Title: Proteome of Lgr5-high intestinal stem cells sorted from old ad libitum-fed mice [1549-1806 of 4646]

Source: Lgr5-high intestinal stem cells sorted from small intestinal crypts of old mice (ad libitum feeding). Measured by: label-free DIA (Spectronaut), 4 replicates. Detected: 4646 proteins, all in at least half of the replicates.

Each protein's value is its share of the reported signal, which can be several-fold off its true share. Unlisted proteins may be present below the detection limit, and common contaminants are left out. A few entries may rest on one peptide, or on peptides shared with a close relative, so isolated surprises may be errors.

Polr2b (DNA-directed RNA polymerase II subunit RPB2): 89 ppm; Igf2bp2 (Insulin-like growth factor 2 mRNA-binding protein 2): 89 ppm; Tbc1d15 (TBC1 domain family member 15): 89 ppm; Selenoi (Ethanolaminephosphotransferase 1): 89 ppm; Mrto4 (mRNA turnover protein 4 homolog): 88 ppm; Cops4 (COP9 signalosome complex subunit 4): 88 ppm; Mrps22 (Small ribosomal subunit protein mS22): 88 ppm; Bzw2 (eIF5-mimic protein 1): 88 ppm; Ephx1 (Epoxide hydrolase 1): 88 ppm; Mtdh (Protein LYRIC): 88 ppm; Rab1b (Ras-related protein Rab-1B): 88 ppm.
Srp54 (Signal recognition particle subunit SRP54): 88 ppm; Mrpl40 (Large ribosomal subunit protein mL40): 88 ppm; Vps25 (Vacuolar protein-sorting-associated protein 25): 88 ppm; Bccip (BRCA2 and CDKN1A-interacting protein): 88 ppm; Mcts1 (Malignant T-cell-amplified sequence 1): 87 ppm; Dap3 (Small ribosomal subunit protein mS29): 87 ppm; Pdlim5 (PDZ and LIM domain protein 5): 87 ppm; Ilvbl (2-hydroxyacyl-CoA lyase 2): 87 ppm; Ap3b1 (AP-3 complex subunit beta-1): 87 ppm; Mrps33 (Small ribosomal subunit protein mS33): 87 ppm; Mob2 (MOB kinase activator 2): 87 ppm.
Mrps9 (Small ribosomal subunit protein uS9m): 87 ppm; Prpsap2 (Phosphoribosyl pyrophosphate synthase-associated protein 2): 86 ppm; Tln1 (Talin-1): 86 ppm; Endog (Endonuclease G, mitochondrial): 86 ppm; Eif4g2 (Eukaryotic translation initiation factor 4 gamma 2): 86 ppm; Dnm1l (Dynamin-1-like protein): 86 ppm; Ppp3ca (Protein phosphatase 3 catalytic subunit alpha): 86 ppm; Cfap157 (Cilia- and flagella-associated protein 157): 86 ppm; Clic6 (Chloride intracellular channel protein 6): 86 ppm; Mecr (Enoyl-[acyl-carrier-protein] reductase, mitochondrial): 86 ppm; Fdps (Farnesyl pyrophosphate synthase): 86 ppm.
Ces1 (Liver carboxylesterase 1): 85 ppm; Lsm6 (U6 snRNA-associated Sm-like protein LSm6): 85 ppm; Chtop (Chromatin target of PRMT1 protein): 85 ppm; Septin6 (Septin-6): 85 ppm; Mrps30 (Large ribosomal subunit protein mL65): 85 ppm; Rprd1b (Regulation of nuclear pre-mRNA domain-containing protein 1B): 85 ppm; Fxr2 (RNA-binding protein FXR2): 85 ppm; Gtpbp4 (GTP-binding protein 4): 85 ppm; Wdr43 (WD repeat-containing protein 43): 85 ppm; Camk2d (Calcium/calmodulin-dependent protein kinase type II subunit delta): 85 ppm; Stx12 (Syntaxin-12): 85 ppm.
Lsm3 (U6 snRNA-associated Sm-like protein LSm3): 85 ppm; Drg2 (Developmentally-regulated GTP-binding protein 2): 85 ppm; Hexb (Beta-hexosaminidase subunit beta): 85 ppm; Hspa4l (Heat shock 70 kDa protein 4L): 85 ppm; Eif2b5 (Translation initiation factor eIF2B subunit epsilon): 85 ppm; Tamm41 (Phosphatidate cytidylyltransferase, mitochondrial): 85 ppm; Ubap2 (Ubiquitin-associated protein 2): 85 ppm; Polr2l (DNA-directed RNA polymerases I, II, and III subunit RPABC5): 84 ppm; Baz1b (Tyrosine-protein kinase BAZ1B): 84 ppm; Slc44a1 (Choline transporter-like protein 1): 84 ppm; Dnajc8 (DnaJ homolog subfamily C member 8): 84 ppm.
Disp2 (Protein dispatched homolog 2): 84 ppm; Add3 (Gamma-adducin): 84 ppm; Phpt1 (14 kDa phosphohistidine phosphatase): 84 ppm; Lancl2 (LanC-like protein 2): 84 ppm; Sec23b (Protein transport protein Sec23B): 84 ppm; Clpp (ATP-dependent Clp protease proteolytic subunit, mitochondrial): 83 ppm; Cisd1 (CDGSH iron-sulfur domain-containing protein 1): 83 ppm; Niban2 (Protein Niban 2): 83 ppm; Pnliprp2 (Pancreatic lipase-related protein 2): 83 ppm; Dglucy (D-glutamate cyclase, mitochondrial): 83 ppm; Gstt1 (Glutathione S-transferase theta-1): 83 ppm.
Eif4a2 (Eukaryotic initiation factor 4A-II): 83 ppm; Gng5 (Guanine nucleotide-binding protein G(I)/G(S)/G(O) subunit gamma-5): 83 ppm; Gmppa (Mannose-1-phosphate guanylyltransferase regulatory subunit alpha): 83 ppm; Dync1li1 (Cytoplasmic dynein 1 light intermediate chain 1): 83 ppm; Rida (2-iminobutanoate/2-iminopropanoate deaminase): 83 ppm; Coa3 (Cytochrome c oxidase assembly factor 3 homolog, mitochondrial): 83 ppm; Ubfd1 (Ubiquitin domain-containing protein UBFD1): 83 ppm; Pigk (GPI-anchor transamidase): 83 ppm; Cfdp1 (Craniofacial development protein 1): 83 ppm; Dnajc9 (DnaJ homolog subfamily C member 9): 83 ppm; Pds5a (Sister chromatid cohesion protein PDS5 homolog A): 82 ppm.
Grb2 (Growth factor receptor-bound protein 2): 82 ppm; Kpna3 (Importin subunit alpha-4): 82 ppm; Ecpas (Proteasome adapter and scaffold protein ECM29): 82 ppm; Cops5 (COP9 signalosome complex subunit 5): 82 ppm; Gcdh (Glutaryl-CoA dehydrogenase, mitochondrial): 82 ppm; Gipc2 (PDZ domain-containing protein GIPC2): 82 ppm; Hnrnpll (Heterogeneous nuclear ribonucleoprotein L-like): 82 ppm; Wbp11 (WW domain-binding protein 11): 82 ppm; Mettl26 (Methyltransferase-like 26): 82 ppm; Nsf (Vesicle-fusing ATPase): 82 ppm; Bcap31 (B-cell receptor-associated protein 31): 81 ppm.
Mrpl18 (Large ribosomal subunit protein uL18m): 81 ppm; Grb7 (Growth factor receptor-bound protein 7): 81 ppm; Hibadh (3-hydroxyisobutyrate dehydrogenase, mitochondrial): 81 ppm; Frg1 (Protein FRG1): 81 ppm; Ranbp3 (Ran-binding protein 3): 81 ppm; Mrps21 (Small ribosomal subunit protein bS21m): 81 ppm; Vwa5a (von Willebrand factor A domain-containing protein 5A): 81 ppm; Pfdn2 (Prefoldin subunit 2): 80 ppm; Ppt1 (Palmitoyl-protein thioesterase 1): 80 ppm; Rdh7 (Retinol dehydrogenase 7): 80 ppm; Trmt112 (Multifunctional methyltransferase subunit TRM112-like protein): 80 ppm.
Iah1 (Isoamyl acetate-hydrolyzing esterase 1 homolog): 80 ppm; Ncapd2 (Condensin complex subunit 1): 80 ppm; Jagn1 (Protein jagunal homolog 1): 80 ppm; Pgm1 (Phosphoglucomutase-1): 80 ppm; Hck (Tyrosine-protein kinase HCK): 80 ppm; Ppm1g (Protein phosphatase 1G): 79 ppm; Creld2 (Protein disulfide isomerase Creld2): 79 ppm; Ubap2l (Ubiquitin-associated protein 2-like): 79 ppm; Wdr77 (Methylosome protein WDR77): 79 ppm; Pcgf6 (Polycomb group RING finger protein 6): 79 ppm; Afg3l2 (Mitochondrial inner membrane m-AAA protease component AFG3L2): 79 ppm.
Acsl5 (Long-chain-fatty-acid--CoA ligase 5): 79 ppm; Dnm2 (Dynamin-2): 79 ppm; Mta3 (Metastasis-associated protein MTA3): 79 ppm; Sf3b6 (Splicing factor 3B subunit 6): 79 ppm; Impa2 (Inositol monophosphatase 2): 79 ppm; Efl1 (Elongation factor-like GTPase 1): 79 ppm; As3mt (Arsenite methyltransferase): 79 ppm; Cul1 (Cullin-1): 79 ppm; Taok3 (Serine/threonine-protein kinase TAO3): 79 ppm; Rab25 (Ras-related protein Rab-25): 78 ppm; Ghitm (Growth hormone-inducible transmembrane protein): 78 ppm.
Mpc1 (Mitochondrial pyruvate carrier 1): 78 ppm; Abcb7 (Iron-sulfur clusters transporter ABCB7, mitochondrial): 78 ppm; Tsfm (Elongation factor Ts, mitochondrial): 78 ppm; Sorbs2 (Sorbin and SH3 domain-containing protein 2): 78 ppm; Iscu (Iron-sulfur cluster assembly enzyme ISCU): 78 ppm; Atp2b1 (Plasma membrane calcium-transporting ATPase 1): 77 ppm; Acox1 (Peroxisomal acyl-coenzyme A oxidase 1): 77 ppm; Psmg2 (Proteasome assembly chaperone 2): 77 ppm; Lrp1 (Prolow-density lipoprotein receptor-related protein 1): 77 ppm; Ppp5c (Serine/threonine-protein phosphatase 5): 77 ppm; Dhrs7 (Dehydrogenase/reductase SDR family member 7): 77 ppm.
Luzp1 (Leucine zipper protein 1): 77 ppm; Stk24 (Serine/threonine-protein kinase 24): 77 ppm; Mpst (3-mercaptopyruvate sulfurtransferase): 77 ppm; Pnn (Pinin): 77 ppm; Mrpl15 (Large ribosomal subunit protein uL15m): 77 ppm; Cxadr (Coxsackievirus and adenovirus receptor homolog): 77 ppm; Prrc2c (Protein PRRC2C): 77 ppm; Tbcb (Tubulin-folding cofactor B): 77 ppm; Ykt6 (Synaptobrevin homolog YKT6): 77 ppm; Tcof1 (Treacle protein): 76 ppm; Farp1 (FERM, ARHGEF and pleckstrin domain-containing protein 1): 76 ppm.
Xrcc6 (X-ray repair cross-complementing protein 6): 76 ppm; Srpra (Signal recognition particle receptor subunit alpha): 76 ppm; Mal2 (Protein MAL2): 76 ppm; Stag2 (Cohesin subunit SA-2): 76 ppm; Ppp4r3a (Serine/threonine-protein phosphatase 4 regulatory subunit 3A): 76 ppm; Itpr3 (Inositol 1,4,5-trisphosphate-gated calcium channel ITPR3): 76 ppm; Hmgn5 (High mobility group nucleosome-binding domain-containing protein 5): 76 ppm; Iqgap2 (Ras GTPase-activating-like protein IQGAP2): 76 ppm; Lamp1 (Lysosome-associated membrane glycoprotein 1): 76 ppm; Rras2 (Ras-related protein R-Ras2): 76 ppm; Camk2b (Calcium/calmodulin-dependent protein kinase type II subunit beta): 75 ppm.
Rab35 (Ras-related protein Rab-35): 75 ppm; Mtnd5 (NADH-ubiquinone oxidoreductase chain 5): 75 ppm; Smarcd2 (SWI/SNF-related matrix-associated actin-dependent regulator of chromatin subfamily D member 2): 75 ppm; Ankzf1 (tRNA endonuclease ANKZF1): 75 ppm; Supt4h1a/Supt4h1b (Transcription elongation factor SPT4-A): 75 ppm; Pnpt1 (Polyribonucleotide nucleotidyltransferase 1, mitochondrial): 75 ppm; Fam136a (Protein FAM136A): 75 ppm; Bckdk (Branched-chain alpha-ketoacid dehydrogenase kinase): 75 ppm; Sart3 (Spliceosome associated factor 3, U4/U6 recycling protein): 75 ppm; Sphk2 (Sphingosine kinase 2): 75 ppm; Itga2 (Integrin alpha-2): 75 ppm.
Prps2 (Ribose-phosphate pyrophosphokinase 2): 75 ppm; mt-Nd3 (NADH-ubiquinone oxidoreductase chain 3): 75 ppm; Mrpl11 (Large ribosomal subunit protein uL11m): 75 ppm; Nudt19 (Acyl-coenzyme A diphosphatase NUDT19): 75 ppm; Rpa3 (Replication protein A 14 kDa subunit): 75 ppm; Casp7 (Caspase-7): 75 ppm; Lypla2 (Acyl-protein thioesterase 2): 75 ppm; Clpx (ATP-dependent clpX-like chaperone, mitochondrial): 75 ppm; Ppih (Peptidyl-prolyl cis-trans isomerase H): 75 ppm; Usp9x (Ubiquitin carboxyl-terminal hydrolase 9X): 74 ppm; Pds5b (Sister chromatid cohesion protein PDS5 homolog B): 74 ppm.
Adam10 (Disintegrin and metalloproteinase domain-containing protein 10): 74 ppm; Dnajc7 (DnaJ homolog subfamily C member 7): 74 ppm; Gripap1 (GRIP1-associated protein 1): 74 ppm; Opa1 (Dynamin-like GTPase OPA1, mitochondrial): 74 ppm; Hdhd3 (Haloacid dehalogenase-like hydrolase domain-containing protein 3): 74 ppm; Mrps6 (Small ribosomal subunit protein bS6m): 74 ppm; Raver1 (Ribonucleoprotein PTB-binding 1): 74 ppm; Thyn1 (Thymocyte nuclear protein 1): 73 ppm; Mrps31 (Small ribosomal subunit protein mS31): 73 ppm; Plin3 (Perilipin-3): 73 ppm; Nifk (MKI67 FHA domain-interacting nucleolar phosphoprotein): 73 ppm.
Atxn2l (Ataxin-2-like protein): 73 ppm; Pin4 (Peptidyl-prolyl cis-trans isomerase NIMA-interacting 4): 73 ppm; Sec22b (Vesicle-trafficking protein SEC22b): 73 ppm; H2-T3 (H-2 class I histocompatibility antigen, TLA(B) alpha chain): 73 ppm; Rrs1 (Ribosome biogenesis regulatory protein homolog): 73 ppm; Pon2 (Serum paraoxonase/arylesterase 2): 73 ppm; Cnot1 (CCR4-NOT transcription complex subunit 1): 73 ppm; Cers6 (Ceramide synthase 6): 73 ppm; Surf4 (Surfeit locus protein 4): 73 ppm; Tmem97 (Sigma intracellular receptor 2): 73 ppm; Ubqln2 (Ubiquilin-2): 73 ppm.
Etv6 (Transcription factor ETV6): 72 ppm; Tmed2 (Transmembrane emp24 domain-containing protein 2): 72 ppm; Smarcb1 (SWI/SNF-related matrix-associated actin-dependent regulator of chromatin subfamily B member 1): 72 ppm; Elovl1 (Very long chain fatty acid elongase 1): 72 ppm; Thoc1 (THO complex subunit 1): 72 ppm; Lrrc40 (Leucine-rich repeat-containing protein 40): 72 ppm; Lsm5 (U6 snRNA-associated Sm-like protein LSm5): 72 ppm; Mrpl49 (Large ribosomal subunit protein mL49): 72 ppm; Nrdc (Nardilysin): 72 ppm; Q9CQ90 (Uncharacterized protein C9orf85 homolog): 72 ppm; Mrpl41 (Large ribosomal subunit protein mL41): 72 ppm.
Fahd1 (Oxaloacetate tautomerase FAHD1, mitochondrial): 71 ppm; Mrpl20 (Large ribosomal subunit protein bL20m): 71 ppm; Cyth2 (Cytohesin-2): 71 ppm; Mtap (S-methyl-5'-thioadenosine phosphorylase): 71 ppm; Pspc1 (Paraspeckle component 1): 71 ppm; Asl (Argininosuccinate lyase): 71 ppm; Map3k20 (Mitogen-activated protein kinase kinase kinase 20): 71 ppm; Twf2 (Twinfilin-2): 71 ppm; Cdk1 (Cyclin-dependent kinase 1): 71 ppm; Aacs (Acetoacetyl-CoA synthetase): 71 ppm; Ddx42 (ATP-dependent RNA helicase DDX42): 71 ppm.
Acp6 (Lysophosphatidic acid phosphatase type 6): 71 ppm; Plekha6 (Pleckstrin homology domain-containing family A member 6): 71 ppm; F11r (Junctional adhesion molecule A): 71 ppm; Dpm3 (Dolichol-phosphate mannosyltransferase subunit 3): 71 ppm; Bysl (Bystin): 71 ppm; Cdh1 (Cadherin-1): 71 ppm; Luc7l (Putative RNA-binding protein Luc7-like 1): 71 ppm; Pura (Transcriptional activator protein Pur-alpha): 71 ppm; Celsr2 (Cadherin EGF LAG seven-pass G-type receptor 2): 71 ppm; Utp15 (U3 small nucleolar RNA-associated protein 15 homolog): 71 ppm; Gpx4 (Phospholipid hydroperoxide glutathione peroxidase GPX4): 71 ppm.
Myo5b (Unconventional myosin-Vb): 71 ppm; Acad11 (Acyl-CoA dehydrogenase family member 11): 70 ppm; B4galnt1 (Beta-1,4 N-acetylgalactosaminyltransferase 1): 70 ppm; Map2k2 (Dual specificity mitogen-activated protein kinase kinase 2): 70 ppm; Nipsnap3b (Protein NipSnap homolog 3B): 70 ppm; Aarsd1 (Alanyl-tRNA editing protein Aarsd1): 70 ppm; Gclm (Glutamate--cysteine ligase regulatory subunit): 70 ppm; Mrpl58 (Large ribosomal subunit protein mL62): 70 ppm; Tmx2 (Thioredoxin-related transmembrane protein 2): 70 ppm; Gvin1 (Interferon-induced very large GTPase 1): 70 ppm; Dctn3 (Dynactin subunit 3): 70 ppm.
Luc7l2 (Putative RNA-binding protein Luc7-like 2): 70 ppm; Auh (Methylglutaconyl-CoA hydratase, mitochondrial): 70 ppm; Plrg1 (Pleiotropic regulator 1): 70 ppm; Epb41l2 (Band 4.1-like protein 2): 70 ppm; Mrps26 (Small ribosomal subunit protein mS26): 70 ppm; Ncbp1 (Nuclear cap-binding protein subunit 1): 70 ppm; Ppig (Peptidyl-prolyl cis-trans isomerase G): 70 ppm; Gtf3c4 (General transcription factor 3C polypeptide 4): 70 ppm; Faf2 (FAS-associated factor 2): 70 ppm; Man2a1 (Alpha-mannosidase 2): 70 ppm; Macrod1 (ADP-ribose glycohydrolase MACROD1): 69 ppm.
Ddx18 (ATP-dependent RNA helicase DDX18): 69 ppm; Atp13a1 (Endoplasmic reticulum transmembrane helix translocase): 69 ppm; Selenom (Selenoprotein M): 69 ppm; Gcat (2-amino-3-ketobutyrate coenzyme A ligase, mitochondrial): 69 ppm; Pdcd10 (Programmed cell death protein 10): 69 ppm.